**Fdx1 – Adrenodoxin-like protein 1, mitochondrial, Drosophila melanogaster**

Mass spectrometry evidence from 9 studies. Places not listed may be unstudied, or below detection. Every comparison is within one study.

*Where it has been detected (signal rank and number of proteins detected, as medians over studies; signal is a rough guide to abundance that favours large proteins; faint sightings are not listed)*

- larva [no. 2200 of 5100 (2 studies, 1500 to 2900)]
- flight muscle [no. 1500 of 2200 (1 study)]
- prepupa [no. 2700 of 6900 (1 study)]
- testis [no. 2700 of 5700 (1 study)]
- head [no. 3500 of 5300 (3 studies, 2300 to 4600)]

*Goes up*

- fat body of third instar Drosophila melanogaster larvae; POLγ exonuclease-deficient mtDNA mutator vs tamas wild-type control: 1.9x (n=4)
- dissected guts of adult female Drosophila melanogaster; P. entomophila infection (16 h) vs uninfected: 1.7x (n=5)
- whole third instar Drosophila melanogaster larvae; POLγ exonuclease-deficient mtDNA mutator vs tamas wild-type control: 1.7x (n=4)

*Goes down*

- whole third instar Drosophila melanogaster larvae; heterozygous atg2 mutation vs mtDNA mutator alone: 1.5x (n=4)

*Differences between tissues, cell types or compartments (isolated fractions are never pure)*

- Drosophila melanogaster; jump muscle vs flight muscle: 1.3x lower (n=2)